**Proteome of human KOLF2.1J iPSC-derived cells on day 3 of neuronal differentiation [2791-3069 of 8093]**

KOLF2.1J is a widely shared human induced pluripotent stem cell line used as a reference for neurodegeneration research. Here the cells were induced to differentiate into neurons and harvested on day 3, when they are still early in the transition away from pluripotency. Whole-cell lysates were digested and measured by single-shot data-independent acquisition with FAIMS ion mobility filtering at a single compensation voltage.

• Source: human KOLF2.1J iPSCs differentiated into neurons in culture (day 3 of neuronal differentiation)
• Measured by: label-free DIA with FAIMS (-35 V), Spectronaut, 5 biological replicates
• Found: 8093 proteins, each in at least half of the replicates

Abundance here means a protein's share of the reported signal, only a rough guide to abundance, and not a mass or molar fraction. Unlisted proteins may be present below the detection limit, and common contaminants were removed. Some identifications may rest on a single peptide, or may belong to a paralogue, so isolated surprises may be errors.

2791. RHPN2; 48 ppm
2792. AATF; 48 ppm
2793. ZC3HAV1; 48 ppm
2794. TSNAX; 48 ppm
2795. GNAZ; 48 ppm
2796. CDK5; 48 ppm
2797. ABRAXAS2; 47 ppm
2798. SESTD1; 47 ppm
2799. POLR1C; 47 ppm
2800. FKBP2; 47 ppm
2801. AAR2; 47 ppm
2802. DENND2B; 47 ppm
2803. AIMP1; 47 ppm
2804. PRDX4; 47 ppm
2805. COPS3; 47 ppm
2806. OSBPL1A; 47 ppm
2807. CSNK1D; 47 ppm
2808. HSPA13; 47 ppm
2809. EPS15L1; 47 ppm
2810. LRWD1; 47 ppm
2811. POLR3A; 47 ppm
2812. TERF2IP; 47 ppm
2813. ENAH; 47 ppm
2814. PHF3; 47 ppm
2815. SPTLC1; 47 ppm
2816. CFDP1; 47 ppm
2817. MRPS26; 47 ppm
2818. AK4; 47 ppm
2819. BMS1; 47 ppm
2820. ILK; 47 ppm
2821. TRAPPC1; 47 ppm
2822. BPTF; 47 ppm
2823. SALL2; 47 ppm
2824. CAMSAP1; 47 ppm
2825. EXOC2; 46 ppm
2826. PKDCC; 46 ppm
2827. ADK; 46 ppm
2828. SLC27A4; 46 ppm
2829. GUF1; 46 ppm
2830. ARHGAP28; 46 ppm
2831. A0A494C0F3, EXPERA domain-containing protein; 46 ppm
2832. FASTKD2; 46 ppm
2833. ZCCHC10; 46 ppm
2834. TMEM214; 46 ppm
2835. PCM1; 46 ppm
2836. MFN1; 46 ppm
2837. GAK; 46 ppm
2838. SPOUT1; 46 ppm
2839. NSDHL; 46 ppm
2840. CRIP2; 46 ppm
2841. CPSF3; 46 ppm
2842. SDAD1; 46 ppm
2843. LCMT2; 46 ppm
2844. VPS50; 46 ppm
2845. ERAP1; 46 ppm
2846. RIC8A; 46 ppm
2847. LRFN1; 46 ppm
2848. MT-CO2; 46 ppm
2849. PRKD2; 46 ppm
2850. PPIH; 46 ppm
2851. SNX3; 46 ppm
2852. NCAPD3; 46 ppm
2853. PDE6D; 46 ppm
2854. IK; 46 ppm
2855. GPAA1; 46 ppm
2856. CBLL1; 46 ppm
2857. WDR6; 46 ppm
2858. CHID1; 45 ppm
2859. MORC2; 45 ppm
2860. GTF2H4; 45 ppm
2861. ABCB7; 45 ppm
2862. CLEC2A; 45 ppm
2863. DNAJC17; 45 ppm
2864. FAM217B; 45 ppm
2865. GPHN; 45 ppm
2866. DCAF13; 45 ppm
2867. ABCA1; 45 ppm
2868. CRLF3; 45 ppm
2869. TOR2A; 45 ppm
2870. SPINDOC; 45 ppm
2871. MRPS30; 45 ppm
2872. HDHD5; 45 ppm
2873. ITGAV; 45 ppm
2874. EXOG; 45 ppm
2875. AGTRAP; 45 ppm
2876. UROD; 45 ppm
2877. NDUFA7; 45 ppm
2878. TIGAR; 45 ppm
2879. ZNF462; 45 ppm
2880. C1orf52; 45 ppm
2881. SMYD5; 45 ppm
2882. RIOK1; 45 ppm
2883. DNAJC13; 45 ppm
2884. WNK1; 45 ppm
2885. PNKD; 45 ppm
2886. NECAP2; 45 ppm
2887. TBC1D2B; 45 ppm
2888. MYL12B/MYL12A; 45 ppm
2889. CTU2; 45 ppm
2890. ACYP1; 45 ppm
2891. STAMBP; 45 ppm
2892. PPA2; 45 ppm
2893. DEGS1; 45 ppm
2894. SRSF6; 45 ppm
2895. AOX1; 45 ppm
2896. HARS2; 45 ppm
2897. TAOK3; 45 ppm
2898. PARVA; 45 ppm
2899. PAPOLG; 45 ppm
2900. PPP2R1B; 45 ppm
2901. PRIM2; 45 ppm
2902. MRPL4; 45 ppm
2903. EXOC1; 45 ppm
2904. ZNF593; 45 ppm
2905. DOCK1; 45 ppm
2906. MCM3AP; 45 ppm
2907. LDB3; 44 ppm
2908. MAU2; 44 ppm
2909. RAB4A; 44 ppm
2910. GSE1; 44 ppm
2911. MMP14; 44 ppm
2912. R3HCC1; 44 ppm
2913. SNX27; 44 ppm
2914. EXOC8; 44 ppm
2915. RAB13; 44 ppm
2916. ERCC2; 44 ppm
2917. KDM5A; 44 ppm
2918. TSEN15; 44 ppm
2919. GMDS; 44 ppm
2920. CPD; 44 ppm
2921. POLR1F; 44 ppm
2922. GLYR1; 44 ppm
2923. IMP4; 44 ppm
2924. NCAPG2; 44 ppm
2925. BNIP1; 44 ppm
2926. SRR; 44 ppm
2927. DMXL2; 44 ppm
2928. RPP38; 44 ppm
2929. PSME3IP1; 44 ppm
2930. STAM; 44 ppm
2931. TTC28; 44 ppm
2932. SLC12A9; 44 ppm
2933. SMG1; 44 ppm
2934. CUEDC2; 44 ppm
2935. MLH1; 44 ppm
2936. PFDN4; 44 ppm
2937. EYA3; 44 ppm
2938. WASHC4; 44 ppm
2939. DCAKD; 44 ppm
2940. UPF3B; 43 ppm
2941. GLE1; 43 ppm
2942. AHCYL1; 43 ppm
2943. C5orf24; 43 ppm
2944. SLC12A7; 43 ppm
2945. MZT2A; 43 ppm
2946. NUB1; 43 ppm
2947. DNMBP; 43 ppm
2948. WDR55; 43 ppm
2949. MEX3A; 43 ppm
2950. SIPA1L2; 43 ppm
2951. STK38; 43 ppm
2952. KDM3A; 43 ppm
2953. CFAP298; 43 ppm
2954. CAPN5; 43 ppm
2955. NOP14; 43 ppm
2956. SETD3; 43 ppm
2957. PPIL3; 43 ppm
2958. CCDC9; 43 ppm
2959. SH3BGRL; 43 ppm
2960. EIF2AK2; 43 ppm
2961. PRR3; 43 ppm
2962. STAT3; 43 ppm
2963. ATAD3A; 43 ppm
2964. RPS6KA1; 43 ppm
2965. XPNPEP3; 43 ppm
2966. MLST8; 43 ppm
2967. FANCI; 43 ppm
2968. ECE1; 43 ppm
2969. DDX54; 43 ppm
2970. ACOT13; 43 ppm
2971. DUS2; 43 ppm
2972. MRPS9; 43 ppm
2973. RAB31; 42 ppm
2974. OARD1; 42 ppm
2975. PRR14L; 42 ppm
2976. PSRC1; 42 ppm
2977. ATPAF2; 42 ppm
2978. DIP2B; 42 ppm
2979. RNF7; 42 ppm
2980. MSH3; 42 ppm
2981. HAGH; 42 ppm
2982. HIRIP3; 42 ppm
2983. CEBPE; 42 ppm
2984. VCPIP1; 42 ppm
2985. MFSD10; 42 ppm
2986. PLS3; 42 ppm
2987. STAG2; 42 ppm
2988. ATF2; 42 ppm
2989. NSUN4; 42 ppm
2990. PINX1; 42 ppm
2991. CZIB; 42 ppm
2992. TRIM41; 42 ppm
2993. SDC2; 42 ppm
2994. SCAF1; 42 ppm
2995. PPIE; 42 ppm
2996. PDLIM7; 42 ppm
2997. FAM20B; 42 ppm
2998. MOB1B/MOB1A; 42 ppm
2999. CETN2; 42 ppm
3000. SCO2; 42 ppm
3001. KIFBP; 42 ppm
3002. UNC45A; 42 ppm
3003. USP48; 42 ppm
3004. GOLIM4; 42 ppm
3005. MAVS; 42 ppm
3006. KIF2C; 42 ppm
3007. EMC2; 42 ppm
3008. PRKRIP1; 41 ppm
3009. HECW2; 41 ppm
3010. VTI1B; 41 ppm
3011. ATP6V0A2; 41 ppm
3012. MRPS27; 41 ppm
3013. MRPS35; 41 ppm
3014. HAX1; 41 ppm
3015. CAST; 41 ppm
3016. WDR46; 41 ppm
3017. ARMC6; 41 ppm
3018. BRD7; 41 ppm
3019. SPPL2A; 41 ppm
3020. PFKFB4; 41 ppm
3021. PREB; 41 ppm
3022. NDC80; 41 ppm
3023. CORO1B; 41 ppm
3024. CRBN; 41 ppm
3025. MON1B; 41 ppm
3026. INPP4A; 41 ppm
3027. AFG2A; 41 ppm
3028. NQO1; 41 ppm
3029. ZNF318; 41 ppm
3030. RPTOR; 41 ppm
3031. RBMX2; 41 ppm
3032. METAP2; 41 ppm
3033. MRPS25; 41 ppm
3034. BUD13; 41 ppm
3035. DOCK2; 41 ppm
3036. INTS7; 41 ppm
3037. SNX4; 41 ppm
3038. DNPH1; 41 ppm
3039. LSG1; 41 ppm
3040. UTP6; 41 ppm
3041. ABHD10; 41 ppm
3042. SPECC1L; 41 ppm
3043. SORT1; 41 ppm
3044. GPATCH4; 41 ppm
3045. AUH; 41 ppm
3046. TDP2; 41 ppm
3047. ANXA11; 41 ppm
3048. PXDN; 40 ppm
3049. SORCS3; 40 ppm
3050. OSGEPL1; 40 ppm
3051. MRM3; 40 ppm
3052. UBE2T; 40 ppm
3053. GET4; 40 ppm
3054. ARHGEF1; 40 ppm
3055. VPS35L; 40 ppm
3056. AP2S1; 40 ppm
3057. DDX28; 40 ppm
3058. SOX11; 40 ppm
3059. CDK8; 40 ppm
3060. GSTZ1; 40 ppm
3061. NELFE; 40 ppm
3062. ALG11; 40 ppm
3063. SRP54; 40 ppm
3064. LYN; 40 ppm
3065. WDR18; 40 ppm
3066. PPP2R5B; 40 ppm
3067. LRRC41; 40 ppm
3068. ERCC1; 40 ppm
3069. EPM2AIP1; 40 ppm